NECTIN1 Nectin cell adhesion molecule 1 in Gallus gallus

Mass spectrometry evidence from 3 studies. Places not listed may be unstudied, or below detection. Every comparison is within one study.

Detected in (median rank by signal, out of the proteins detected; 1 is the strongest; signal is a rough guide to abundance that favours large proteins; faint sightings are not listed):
* brain — rank 2100 of 6300 (1 study)
* bursa of Fabricius (Gallus gallus with Reticuloendotheliosis virus) — rank 2600 of 5600 (1 study)
* midbrain — rank 3300 of 5800 (1 study)